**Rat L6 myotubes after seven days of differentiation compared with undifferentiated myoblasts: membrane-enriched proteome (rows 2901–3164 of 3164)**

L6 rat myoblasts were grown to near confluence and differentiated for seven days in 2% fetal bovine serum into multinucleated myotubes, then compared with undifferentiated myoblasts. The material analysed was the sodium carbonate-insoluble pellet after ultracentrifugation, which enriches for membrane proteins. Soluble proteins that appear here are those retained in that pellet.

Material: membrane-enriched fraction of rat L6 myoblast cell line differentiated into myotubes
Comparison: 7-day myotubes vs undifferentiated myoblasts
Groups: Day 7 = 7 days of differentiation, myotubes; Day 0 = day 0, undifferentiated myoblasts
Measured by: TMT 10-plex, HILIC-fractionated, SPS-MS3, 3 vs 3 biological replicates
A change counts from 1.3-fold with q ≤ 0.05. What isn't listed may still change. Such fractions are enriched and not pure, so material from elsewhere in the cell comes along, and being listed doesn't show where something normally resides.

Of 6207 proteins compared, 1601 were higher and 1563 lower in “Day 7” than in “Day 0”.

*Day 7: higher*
Protein Mms19 (Mms19) [M0R6T4]: 1.4-fold, 3/3 agree; Glucosylceramidase (Gba) [B2RYC9]: 1.4-fold, 3/3 agree; Cold shock domain-containing protein E1 (Csde1) [P18395]: 1.4-fold, 3/3 agree; Large ribosomal subunit protein mL40 (Mrpl40) [P83565]: 1.4-fold, 3/3 agree; Protein Samhd1 (Samhd1) [D3Z898]: 1.4-fold, 3/3 agree; Isoform of Q9ES40, PRA1 family protein 3 (Arl6ip5) [A0A0H2UHF6]: 1.4-fold, 3/3 agree; Synaptojanin-2-binding protein (Synj2bp) [Q9WVJ4]: 1.4-fold, 3/3 agree; tRNA N6-adenosine threonylcarbamoyltransferase (Osgep) [Q9WVS2]: 1.4-fold, 3/3 agree; Isoform of P60905, DnaJ (Hsp40) homolog, subfamily C, member 5, isoform CRA_a (Dnajc5) [A0A0G2JX56]: 1.4-fold, 3/3 agree; Ubiquitin-conjugating enzyme E2 N (Ube2n) [Q9EQX9]: 1.4-fold, 3/3 agree; Mitochondrial import inner membrane translocase subunit TIM16 (Pam16) [D3ZZV1]: 1.4-fold, 3/3 agree; Protein Morc3 (Morc3) [A0A096MIX0]: 1.4-fold, 3/3 agree; Basigin (Bsg) [P26453]: 1.4-fold, 3/3 agree; Isoform of Q9QXJ0, Tubulin tyrosine ligase (Ttl) [G3V8C8]: 1.4-fold, 3/3 agree; Isoform of Q01205, Dihydrolipoamide S-succinyltransferase (E2 component of 2-oxo-glutarate complex), isoform CRA_a (Dlst) [G3V6P2]: 1.4-fold, 3/3 agree; Protein Fam175b (Fam175b) [D4A415]: 1.4-fold, 3/3 agree; Annexin A5 (Anxa5) [P14668]: 1.4-fold, 3/3 agree; Dual specificity mitogen-activated protein kinase kinase 2 (Map2k2) [P36506]: 1.4-fold, 3/3 agree.
Protein Tbc1d24 (Tbc1d24) [A0A0G2K5B0]: 1.4-fold, 3/3 agree; Protein Fbxw11 (Fbxw11) [A0A0G2JVE0]: 1.4-fold, 3/3 agree; Protein Rnf214 (Rnf214) [D4A3V4]: 1.4-fold, 3/3 agree; Protein Atg2a (Atg2a) [D3ZT64]: 1.4-fold, 3/3 agree; NEDD4 family-interacting protein 1 (Ndfip1) [Q5U2S1]: 1.4-fold, 3/3 agree; Protein FAM162A (Fam162a) [Q4QQV3]: 1.4-fold, 3/3 agree; Protein Smarca2 (Smarca2) [E9PTG1]: 1.4-fold, 3/3 agree; Vacuolar protein sorting-associated protein 33B (Vps33b) [Q63616]: 1.4-fold, 3/3 agree; Cyclin-dependent kinase 4 (Cdk4) [P35426]: 1.4-fold, 3/3 agree; Transcription intermediary factor 1-beta (Trim28) [O08629]: 1.4-fold, 3/3 agree; Oxysterol-binding protein (Osbpl9) [F1LRE5]: 1.4-fold, 3/3 agree; Microtubule-associated protein 1S (Map1s) [P0C5W1]: 1.4-fold, 3/3 agree; Protein Rnf217 (Rnf217) [D4ABK2]: 1.4-fold, 3/3 agree; 2',3'-cyclic-nucleotide 3'-phosphodiesterase (Cnp) [P13233]: 1.4-fold, 3/3 agree; Protein Ecd (Ecd) [D3ZA55]: 1.4-fold, 3/3 agree; Isoform of Q9QUL6, Vesicle-fusing ATPase (Nsf) [A0A0G2K6U1]: 1.4-fold, 3/3 agree; Protein phosphatase 3 catalytic subunit alpha (Ppp3ca) [P63329]: 1.4-fold, 3/3 agree; Isoform of P48004, Proteasome subunit alpha type (Psma7) [A0A0G2K0W9]: 1.4-fold, 3/3 agree.
Programmed cell death protein 4 (Pdcd4) [Q9JID1]: 1.3-fold, 3/3 agree; Alanine--tRNA ligase, mitochondrial (Aars2) [D3ZX08]: 1.3-fold, 3/3 agree; Cytochrome b-c1 complex subunit 2, mitochondrial (Uqcrc2) [P32551]: 1.3-fold, 3/3 agree; Protein U2af1 (U2af1) [Q3KR55]: 1.3-fold, 3/3 agree; Isoform of P18298, S-adenosylmethionine synthase (LOC100363915) [F1LRB8]: 1.3-fold, 3/3 agree; Uncharacterized protein KIAA0930 homolog (Q4G008): 1.3-fold, 3/3 agree; Ras-related protein R-Ras (Rras) [D3Z8L7]: 1.3-fold, 3/3 agree; Protein Rabgef1 (Rabgef1) [G3V631]: 1.3-fold, 3/3 agree; Isoform of Q9Z244, GMP reductase (Gmpr) [F1LRV6]: 1.3-fold, 3/3 agree; Plexin-A3 (Plxna3) [D3ZPX4]: 1.3-fold, 3/3 agree; Protein Ntan1 (LOC103690022) [A0A0G2JWG0]: 1.3-fold, 3/3 agree; Isoform of Q7TQ20, DnaJ (Hsp40) homolog, subfamily C, member 2 (Dnajc2) [A0A0G2JSM0]: 1.3-fold, 3/3 agree; MAD2 (Mitotic arrest deficient, homolog)-like 1 (Yeast) (Predicted), isoform CRA_a (Mad2l1) [D4ACM2]: 1.3-fold, 3/3 agree; Mitochondrial glutathione transporter SLC25A40 (Slc25a40) [Q498U3]: 1.3-fold, 3/3 agree; Nuclear receptor coactivator 5 (Predicted) (Ncoa5) [D3ZEI6]: 1.3-fold, 3/3 agree; Protein Arhgef18 (Arhgef18) [F1LT94]: 1.3-fold, 3/3 agree; Protein Ntpcr (Ntpcr) [D4A478]: 1.3-fold, 3/3 agree; Isoform of Q08603, Geranylgeranyl transferase type-2 subunit beta (Rabggtb) [F1LSM6]: 1.3-fold, 3/3 agree.
Protein Ercc2 (Ercc2) [D3ZEG9]: 1.3-fold, 3/3 agree; ATP-dependent RNA helicase DDX1 (Ddx1) [Q641Y8]: 1.3-fold, 3/3 agree; N-acylneuraminate-9-phosphatase (Nanp) [Q5M969]: 1.3-fold, 3/3 agree; Protein Pus7 (Pus7) [D4ADZ9]: 1.3-fold, 3/3 agree; Isoform of Q62835, Rab GTPase-binding effector protein 2 (Rabep2) [Q5EBC7]: 1.3-fold, 3/3 agree; Protein Slc25a44 (Slc25a44) [D3ZSN7]: 1.3-fold, 3/3 agree; Hydroxymethylglutaryl-CoA synthase, cytoplasmic (Hmgcs1) [P17425]: 1.3-fold, 3/3 agree; Protein RGD1559971 (RGD1559971) [F1LTM4]: 1.3-fold, 3/3 agree; Protein Sema3c (Sema3c) [F7FHT4]: 1.3-fold, 3/3 agree; Endophilin-B1 (Sh3glb1) [Q6AYE2]: 1.3-fold, 3/3 agree; Kelch domain-containing protein 2 (Klhdc2) [Q3KRE6]: 1.3-fold, 3/3 agree; Phosphatidylinositol 4-phosphate 5-kinase type-1 alpha (Pip5k1a) [D3ZSI8]: 1.3-fold, 3/3 agree; Polypyrimidine tract-binding protein 1 (Ptbp1) [Q00438]: 1.3-fold, 3/3 agree; ATP-dependent DNA helicase Q1 (Recql) [Q6AYJ1]: 1.3-fold, 3/3 agree; Alpha-centractin (Actr1a) [P85515]: 1.3-fold, 3/3 agree; Isoform of Q91Y78, Ubiquitin carboxyl-terminal hydrolase (Uchl3) [D4ABI6]: 1.3-fold, 3/3 agree; NHL repeat containing 2 (Predicted) (Nhlrc2) [D3ZLM5]: 1.3-fold, 3/3 agree; Serine/arginine-rich splicing factor 6 (Srsf6) [G3V6S8]: 1.3-fold, 3/3 agree.
Protein Synm (Synm) [G3V9G5]: 1.3-fold, 3/3 agree; WD repeat-containing protein 81 (Wdr81) [D4A929]: 1.3-fold, 3/3 agree; Myotubularin-related protein 12 (Mtmr12) [Q5FVM6]: 1.3-fold, 3/3 agree; Isoform of Q9Z118, Polypyrimidine tract-binding protein 3 (Ptbp3) [A0A0G2JV54]: 1.3-fold, 3/3 agree; Elongin-C (Eloc) [P83941]: 1.3-fold, 3/3 agree; CCR4-NOT transcription complex, subunit 6-like (Predicted) (Cnot6l) [F1M642]: 1.3-fold, 3/3 agree; COP9 signalosome complex subunit 2 (Cops2) [P61203]: 1.3-fold, 3/3 agree; Isoform of Q5RJQ4, NAD-dependent protein deacetylase sirtuin-2 (Sirt2) [A0A0G2JWM2]: 1.3-fold, 3/3 agree; Phosphatidylinositol 3-kinase catalytic subunit type 3 (Pik3c3) [O88763]: 1.3-fold, 3/3 agree; Isoform of Q62921, Protein kinase C-binding protein Beta15, isoform CRA_a (Rbck1) [A0A0G2K9L6]: 1.3-fold, 3/3 agree; COP9 (Constitutive photomorphogenic) homolog, subunit 6 (Arabidopsis thaliana) (Predicted), isoform CRA_a (Cops6) [D3ZI16]: 1.3-fold, 3/3 agree; Clustered mitochondria protein homolog (Cluh) [D3ZKG9]: 1.3-fold, 3/3 agree; Isoform of O08654, Protein RGD621098 (RGD621098) [G3V7W8]: 1.3-fold, 3/3 agree; Acyl-protein thioesterase 2 (Lypla2) [Q9QYL8]: 1.3-fold, 3/3 agree; E3 ubiquitin-protein ligase BRE1B (Rnf40) [Q8CJB9]: 1.3-fold, 3/3 agree; Isoform of Q5PPN7, Coiled-coil domain-containing protein 51 (Ccdc51) [A0A0G2JXH2]: 1.3-fold, 3/3 agree; Matrix metalloproteinase 19 (Mmp19) [C0M4B0]: 1.3-fold, 3/3 agree; Elastin microfibril interfacer 1 (Predicted), isoform CRA_b (Emilin1) [D3Z9E1]: 1.3-fold, 3/3 agree.
WD repeat-containing protein 91 (Wdr91) [B2RYI0]: 1.3-fold, 3/3 agree; Isoform of P47245, Nardilysin (Nrd1) [D3ZQ59]: 1.3-fold, 3/3 agree; Protein Myo18a (Myo18a) [A0A0G2JY08]: 1.3-fold, 3/3 agree; Protein LOC688963 (Ndufb4) [F1LPG5]: 1.3-fold, 3/3 agree; Protein Stxbp3 (Stxbp3) [Q99PV2]: 1.3-fold, 3/3 agree; Protein Sart3 (Sart3) [D3ZAS8]: 1.3-fold, 3/3 agree; Presenilin-2 (Psen2) [O88777]: 1.3-fold, 3/3 agree; Polyadenylate-binding protein (Pabpc4) [G3V9N0]: 1.3-fold, 3/3 agree; Isoform of P11345, Protein kinase C (Raf1) [R9PXU5]: 1.3-fold, 3/3 agree; GRIP1-associated protein 1 (Gripap1) [Q9JHZ4]: 1.3-fold, 3/3 agree; Deoxyhypusine hydroxylase (Dohh) [Q5PPJ4]: 1.3-fold, 3/3 agree; Protein Mroh1 (Mroh1) [A0A0G2JV05]: 1.3-fold, 3/3 agree; Charged multivesicular body protein 5 (Chmp5) [Q4QQV8]: 1.3-fold, 3/3 agree; Protein Xpc (Xpc) [D4A3D8]: 1.3-fold, 3/3 agree; ATP synthase F(1) complex subunit epsilon, mitochondrial (Atp5f1e) [P29418]: 1.3-fold, 3/3 agree; 5-hydroxymethyl-dUMP N-hydrolase (Dnph1) [O35820]: 1.3-fold, 3/3 agree; FACT complex subunit SSRP1 (Ssrp1) [Q04931]: 1.3-fold, 3/3 agree; Isoform of Q9R064, Golgi reassembly stacking protein 2 (Gorasp2) [Q68G33]: 1.3-fold, 3/3 agree.
Protein Dnajb3 (Dnajb3) [D3ZAC5]: 1.3-fold, 3/3 agree; Splicing factor 3A subunit 2 (Sf3a2) [Q6AXT8]: 1.3-fold, 3/3 agree; Eukaryotic translation initiation factor 3 subunit I (Eif3i) [B0BNA7]: 1.3-fold, 3/3 agree; Isocitrate dehydrogenase [NADP] cytoplasmic (Idh1) [P41562]: 1.3-fold, 3/3 agree; Isoform of P10719, ATP synthase subunit beta (Atp5b) [G3V6D3]: 1.3-fold, 3/3 agree; Heat shock cognate 71 kDa protein (Hspa8) [P63018]: 1.3-fold, 3/3 agree; Zinc finger CCHC domain-containing protein 7 (Zcchc7) [B1WC15]: 1.3-fold, 3/3 agree; ATP-dependent 6-phosphofructokinase, liver type (Pfkl) [P30835]: 1.3-fold, 3/3 agree; Isoform of O55043, Rho guanine nucleotide exchange factor 7 (Arhgef7) [A0A0G2QC21]: 1.3-fold, 3/3 agree; Fructosamine-3-kinase-related protein (Fn3krp) [B2RYN1]: 1.3-fold, 3/3 agree; Protein Ankfy1 (Ankfy1) [D4A1J6]: 1.3-fold, 3/3 agree; Serine/threonine-protein phosphatase 6 catalytic subunit (Ppp6c) [Q64620]: 1.3-fold, 3/3 agree; Core-binding factor, beta subunit (Cbfb) [Q66HA7]: 1.3-fold, 3/3 agree; Protein Ranbp10 (Ranbp10) [D3Z7Z5]: 1.3-fold, 3/3 agree; Isoform of D3ZV37, Protein Cisd3 (Cisd3) [A0A0G2JW34]: 1.3-fold, 3/3 agree; Septin-2 (Septin2) [Q91Y81]: 1.3-fold, 3/3 agree; Peroxiredoxin-like 2A (Prxl2a) [Q6AXX6]: 1.3-fold, 3/3 agree; Protein Wdr74 (Wdr74) [B0BNI2]: 1.3-fold, 3/3 agree.
28 kDa heat- and acid-stable phosphoprotein (Pdap1) [Q62785]: 1.3-fold, 3/3 agree; Protein Zbtb20 (Zbtb20) [D4A1U1]: 1.3-fold, 3/3 agree; Conserved oligomeric Golgi complex subunit 6 (Cog6) [Q68FP9]: 1.3-fold, 3/3 agree; Protein Srsf4 (Srsf4) [G3V798]: 1.3-fold, 3/3 agree; RNA demethylase ALKBH5 (Alkbh5) [D3ZKD3]: 1.3-fold, 3/3 agree; Crystallin, zeta (Quinone reductase)-like 1 (Cryzl1) [Q5XI39]: 1.3-fold, 3/3 agree; Protein Rab5b (Rab5b) [A1L1J8]: 1.3-fold, 3/3 agree; Protein Slc4a1ap (Slc4a1ap) [D3ZTF1]: 1.3-fold, 3/3 agree; PRP31 pre-mRNA processing factor 31 homolog (Yeast) (Predicted) (Prpf31) [D3ZI68]: 1.3-fold, 3/3 agree; Galectin-3-binding protein (Lgals3bp) [O70513]: 1.3-fold, 3/3 agree; Mitochondrial antiviral-signaling protein (Mavs) [Q66HG9]: 1.3-fold, 3/3 agree; Poly (ADP-ribose) polymerase family, member 12 (Predicted), isoform CRA_b (Parp12) [D4A3V3]: 1.3-fold, 3/3 agree; Protein Agap1 (Agap1) [A0A0G2K847]: 1.3-fold, 3/3 agree; Protein Otud7b (Otud7b) [D3ZH40]: 1.3-fold, 3/3 agree; Isoform of A0A0G2JYE1, Protein Trim5 (Trim5) [Q6AYT1]: 1.3-fold, 3/3 agree; Chromobox homolog 8 (Drosophila, Pc class), isoform CRA_a (Cbx8) [Q4FZS1]: 1.3-fold, 3/3 agree; Eukaryotic initiation factor 4A-III (Eif4a3) [Q3B8Q2]: 1.3-fold, 3/3 agree; CDC23 (Cell division cycle 23, yeast, homolog), isoform CRA_b (Cdc23) [F1LRQ6]: 1.3-fold, 3/3 agree.
Protein Zadh2 (Zadh2) [D4A264]: 1.3-fold, 3/3 agree; Protein Chmp2b (Chmp2b) [F1M8B7]: 1.3-fold, 3/3 agree; LSM4 homolog, U6 small nuclear RNA associated (S. cerevisiae) (Predicted), isoform CRA_a (Lsm4) [D4A2C6]: 1.3-fold, 3/3 agree; Protein DEK (Dek) [Q6AXS3]: 1.3-fold, 3/3 agree; F-box/LRR-repeat protein 15 (Fbxl15) [D4ABB4]: 1.3-fold, 3/3 agree; Serine incorporator 1 (Serinc1) [Q7TNK0]: 1.3-fold, 3/3 agree; Scaffold protein ILK (Ilk) [Q99J82]: 1.3-fold, 3/3 agree.

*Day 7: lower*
Di-N-acetylchitobiase (Ctbs) [Q01460]: 1.3-fold, 3/3 agree; Protein Lamtor4 (Lamtor4) [D4AD29]: 1.3-fold, 3/3 agree; Enhancer of mRNA-decapping protein 4 (Edc4) [Q3ZAV8]: 1.3-fold, 3/3 agree; Isoform of Q9ESR9, ATP-binding cassette sub-family A member 2 (Abca2) [G3V7X4]: 1.3-fold, 3/3 agree; Protein Herc2 (Herc2) [A0A0G2JUC9]: 1.3-fold, 3/3 agree; Isoform of Q562A2, Zinc finger RNA-binding protein (Zfr) [A0A0H2UHJ5]: 1.3-fold, 3/3 agree; Isoform of Q9WTV0, Prolactin regulatory element-binding protein (Preb) [G3V6W2]: 1.3-fold, 3/3 agree; Protein Zmym4 (Zmym4) [D4A069]: 1.3-fold, 3/3 agree; ADP-ribosylation factor GTPase-activating protein 1 (Arfgap1) [Q62848]: 1.3-fold, 3/3 agree; Ankyrin repeat domain 13a (Ankrd13a) [Q5U313]: 1.3-fold, 3/3 agree; Progestin and adipoQ receptor family member VIII (Paqr8) [Q6AY03]: 1.3-fold, 3/3 agree; Long-chain-fatty-acid--CoA ligase 4 (Acsl4) [O35547]: 1.3-fold, 3/3 agree; Partitioning defective 3 homolog (Pard3) [Q9Z340]: 1.3-fold, 3/3 agree.
Protein Pop7 (Pop7) [D3ZQJ2]: 1.3-fold, 3/3 agree; Palmitoyltransferase (Zdhhc8) [Q2THW6]: 1.3-fold, 3/3 agree; Isoform of Q03343, Adenylate cyclase 6, isoform CRA_a (Adcy6) [A0A0G2K429]: 1.3-fold, 3/3 agree; Fam49b protein (Fam49b) [B2GUZ9]: 1.3-fold, 3/3 agree; Large ribosomal subunit protein uL29 (Rpl35) [P17078]: 1.3-fold, 3/3 agree; Nucleolar protein 9 (Nol9) [G3V7B0]: 1.3-fold, 3/3 agree; Protein Endod1 (Endod1) [D3ZIP8]: 1.3-fold, 3/3 agree; Protein Col4a1 (Col4a1) [F1MA59]: 1.3-fold, 3/3 agree; Core histone macro-H2A.1 (Macroh2a1) [Q02874]: 1.3-fold, 3/3 agree; Protein Pign (Pign) [E9PTA5]: 1.3-fold, 3/3 agree; Serine/threonine-protein phosphatase 2A 65 kDa regulatory subunit A beta isoform (Ppp2r1b) [Q4QQT4]: 1.3-fold, 3/3 agree; Protein Tra2a (Tra2a) [B1WC25]: 1.3-fold, 3/3 agree; Sterol-4-alpha-carboxylate 3-dehydrogenase, decarboxylating (Nsdhl) [Q5PPL3]: 1.3-fold, 3/3 agree.
SPRY domain-containing protein 7 (Spryd7) [Q5M7T2]: 1.3-fold, 3/3 agree; Coiled-coil domain-containing protein 90B, mitochondrial (Ccdc90b) [Q4V897]: 1.3-fold, 3/3 agree; Cytospin-A (Specc1l) [Q2KN99]: 1.3-fold, 3/3 agree; Peroxisomal membrane protein PEX13 (Pex13) [D4A2Y9]: 1.3-fold, 3/3 agree; Nucleolar protein 5A (Nop56) [Q4KLK7]: 1.3-fold, 3/3 agree; Protein Terf2 (Terf2) [D3ZJF7]: 1.3-fold, 3/3 agree; Protein Ncapg2 (Ncapg2) [D4AAL2]: 1.3-fold, 3/3 agree; ATPase family AAA domain-containing protein 3A (Atad3a) [Q3KRE0]: 1.3-fold, 3/3 agree; Receptor protein-tyrosine kinase (Epha4) [D3ZZK3]: 1.3-fold, 3/3 agree; Type 1 phosphatidylinositol 4,5-bisphosphate 4-phosphatase (Pip4p1) [Q5PPM8]: 1.3-fold, 3/3 agree; Large ribosomal subunit protein uL3 (Rpl3) [P21531]: 1.3-fold, 3/3 agree; Protein G3bp1 (G3bp1) [D3ZYS7]: 1.3-fold, 3/3 agree; Protein YIPF6 (Yipf6) [Q4QQU5]: 1.3-fold, 3/3 agree.
Protein Tnpo3 (Tnpo3) [D4AAM0]: 1.3-fold, 3/3 agree; Guanine nucleotide-binding protein subunit gamma (Gng10) [Q3KRE3]: 1.3-fold, 3/3 agree; Protein Lpgat1 (Lpgat1) [F1LTX8]: 1.3-fold, 3/3 agree; Protein Rbbp4 (Rbbp4) [B5DFB2]: 1.3-fold, 3/3 agree; Isoform of Q9QYP0, Multiple epidermal growth factor-like domains protein 8 (Megf8) [R9PXW3]: 1.3-fold, 3/3 agree; Protein RT1-CE2 (RT1-CE3) [E9PTZ9]: 1.3-fold, 3/3 agree; Palmitoyltransferase ZDHHC15 (Zdhhc15) [Q2TGJ4]: 1.3-fold, 3/3 agree; Protein Tapbp (Tapbp) [Q99JC6]: 1.3-fold, 3/3 agree; Proteasome activator complex subunit 2 (Psme2) [Q63798]: 1.3-fold, 3/3 agree; Transmembrane emp24 domain-containing protein 7 (Tmed7) [D3ZTX0]: 1.3-fold, 3/3 agree; Protein Ppp1r13l (Ppp1r13l) [F1LW07]: 1.3-fold, 3/3 agree; ER membrane protein complex subunit 8 (Emc8) [Q5FVL2]: 1.3-fold, 3/3 agree; Very-long-chain enoyl-CoA reductase (Tecr) [Q64232]: 1.3-fold, 3/3 agree.
Dolichyl-phosphate (UDP-N-acetylglucosamine) N-acetylglucosaminephosphotransferase 1 (GlcNAc-1-P transferase) (Dpagt1) [Q6P4Z8]: 1.3-fold, 3/3 agree; Protein Rnf11l2 (Rnf11l1) [A0A0G2JZP9]: 1.3-fold, 2/2 agree; Beta-1,4-galactosyltransferase 4 (B4galt4) [Q66HH1]: 1.3-fold, 3/3 agree; Protein Las1l (Las1l) [F7FJR8]: 1.3-fold, 3/3 agree; Protein Pex16 (Pex16) [A0A0G2JWT6]: 1.3-fold, 3/3 agree; ER membrane protein complex subunit 5 (Mmgt1) [B5DF51]: 1.3-fold, 3/3 agree; Vesicle-associated membrane protein 8 (Vamp8) [Q9WUF4]: 1.3-fold, 3/3 agree; Isoform of A0A0G2JU45, tRNA (guanine(37)-N1)-methyltransferase (Trmt5) [F1LYK6]: 1.3-fold, 3/3 agree; Leucine-rich repeat transmembrane protein FLRT3 (Flrt3) [B1H234]: 1.3-fold, 3/3 agree; Protein RGD1307830 (RGD1307830) [D3ZV63]: 1.3-fold, 3/3 agree; Ubiquitin carboxyl-terminal hydrolase 10 (Usp10) [Q3KR59]: 1.3-fold, 3/3 agree; Exportin 4 (Predicted) (Xpo4) [D3ZQI6]: 1.3-fold, 3/3 agree; Protein Mcur1 (Mcur1) [D3ZEJ2]: 1.3-fold, 3/3 agree.
Protein Chd9 (Chd9) [A0A0G2JXQ2]: 1.3-fold, 3/3 agree; Ellis van Creveld syndrome 2 homolog (Human) (Predicted) (Evc2) [D3ZWN3]: 1.3-fold, 3/3 agree; Solute carrier family 23 member 2 (Slc23a2) [Q9WTW8]: 1.3-fold, 3/3 agree; Beta-2-microglobulin (B2m) [P07151]: 1.3-fold, 3/3 agree; Protein Ubash3b (Ubash3b) [F1LV21]: 1.3-fold, 3/3 agree; Acetyl-coenzyme A transporter 1 (Slc33a1) [Q6AYY8]: 1.3-fold, 3/3 agree; ADP-ribosylation factor GTPase-activating protein 3 (Arfgap3) [Q4KLN7]: 1.3-fold, 3/3 agree; Protein Ccdc137 (Ccdc137) [M0RAS3]: 1.3-fold, 3/3 agree; Anoctamin (Ano8) [A0A0G2K5K1]: 1.3-fold, 3/3 agree; mRNA export factor GLE1 (Gle1) [Q4KLN4]: 1.3-fold, 3/3 agree; Isoform of P15127, Tyrosine-protein kinase receptor (Insr) [T2CB11]: 1.3-fold, 3/3 agree; Isoform of Q8R491, EH domain-containing protein 3 (Ehd3) [A0A0G2JTH6]: 1.3-fold, 3/3 agree; Isoform of Q3B8P0, Rhomboid-like protein (Parl) [M0R589]: 1.3-fold, 3/3 agree.
Testin (Tes) [Q2LAP6]: 1.3-fold, 3/3 agree; Rho GTPase-activating protein SYDE1 (Syde1) [D3ZZN9]: 1.3-fold, 3/3 agree; Isoform of Q6MG55, Abhydrolase domain-containing protein 16A (Abhd16a) [A0A0G2K0X5]: 1.3-fold, 3/3 agree; Beta-1,3-N-acetylglucosaminyltransferase lunatic fringe (Lfng) [Q924T4]: 1.3-fold, 3/3 agree; Protein Pnn (Pnn) [D3ZAY8]: 1.3-fold, 3/3 agree; Pgm2 protein (Pgm2) [F7FLB2]: 1.3-fold, 3/3 agree; Isoform of Q812D1, PC4 and SFRS1 interacting protein 1 (Psip1) [F1SW39]: 1.3-fold, 3/3 agree; Alpha glucosidase 2 alpha neutral subunit (Predicted) (Ganab) [D3ZAN3]: 1.3-fold, 3/3 agree; Receptor protein serine/threonine kinase (Bmpr2) [F1LQC5]: 1.3-fold, 3/3 agree; Protein U2af2 (U2af2) [F2Z3T9]: 1.3-fold, 3/3 agree; Ras-related protein M-Ras (Mras) [P97538]: 1.3-fold, 3/3 agree; Isoform of P62243, 40S ribosomal protein S8 (Rps8) [B2RYR8]: 1.3-fold, 3/3 agree; Uncharacterized protein (Ppp4r3a) [D4ABC4]: 1.3-fold, 3/3 agree.
Protein Cox18 (Cox18) [D4A568]: 1.3-fold, 3/3 agree; Protein Mdn1 (Mdn1) [A0A0G2K9L9]: 1.3-fold, 3/3 agree; Protein Dnaaf5 (Dnaaf5) [G3V943]: 1.3-fold, 3/3 agree; Intercellular adhesion molecule 1 (Icam1) [Q00238]: 1.3-fold, 3/3 agree; Melanoma-associated antigen D1 (Maged1) [Q9ES73]: 1.3-fold, 3/3 agree; Peptidyl-tRNA hydrolase 2 (Ptrh2) [Q5XI86]: 1.3-fold, 3/3 agree; Isoform of Q5FVQ4, Malectin (Mlec) [A0A0G2K121]: 1.3-fold, 3/3 agree; Nucleobindin-1 (Nucb1) [Q63083]: 1.3-fold, 3/3 agree; Transmembrane protein 106B (Tmem106b) [Q6AYA5]: 1.3-fold, 3/3 agree; Protein Sf3b5 (Sf3b5) [D4A5T1]: 1.3-fold, 3/3 agree; Transmembrane protein 177 (Tmem177) [Q4KM93]: 1.3-fold, 3/3 agree; Protein GPR108 (Gpr108) [Q6P6V6]: 1.3-fold, 3/3 agree; Prenylated Rab acceptor protein 1 (Rabac1) [O35394]: 1.3-fold, 3/3 agree.
Oxysterol-binding protein (Osbpl5) [G3V8S8]: 1.3-fold, 3/3 agree; Protein Morc2 (Morc2) [A0A0G2JWF7]: 1.3-fold, 3/3 agree; Isoform of P55062, Ab1-011 (Tmbim6) [Q7TMC1]: 1.3-fold, 3/3 agree; Isoform of Q9R172, Neurogenic locus notch homolog protein 3 (Notch3) [F1LQX7]: 1.3-fold, 3/3 agree; Protein Smg5 (Smg5) [E9PU03]: 1.3-fold, 3/3 agree; UDP-glucose:glycoprotein glucosyltransferase 1 (Uggt1) [Q9JLA3]: 1.3-fold, 3/3 agree; KDEL (Lys-Asp-Glu-Leu) containing 1, isoform CRA_a (Kdelc1) [B5DFA5]: 1.3-fold, 3/3 agree; Isoform of A0A0G2JUD2, Protein Sar1a (Sar1a) [Q6AY18]: 1.3-fold, 3/3 agree; Lysosome-associated membrane glycoprotein 2 (Lamp2) [P17046]: 1.3-fold, 3/3 agree.